## LOC100808526 alpha-D-xyloside xylohydrolase in Glycine max

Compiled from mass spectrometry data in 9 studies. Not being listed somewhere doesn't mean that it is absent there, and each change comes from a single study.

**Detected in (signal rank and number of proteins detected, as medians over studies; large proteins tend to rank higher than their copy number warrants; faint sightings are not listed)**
* leaf	no. 210 of 1800 (4 studies, 130 to 380)
* radicle	no. 310 of 3100 (1 study)
* leaf (Glycine max with Tetranychus urticae)	no. 230 of 840 (1 study)
* root	no. 670 of 5500 (1 study)
* tofu	no. 450 of 1300 (1 study)
* seed	no. 810 of 3500 (1 study)
* tempeh (microbial community with Glycine max)	no. 470 of 1100 (1 study)
* alternative protein food	no. 980 of 4300 (1 study)

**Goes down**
* low phosphate vs high phosphate — first trifoliate leaves of soybean (Williams 82) seedlings grown hydroponically — 1.7x (n=3)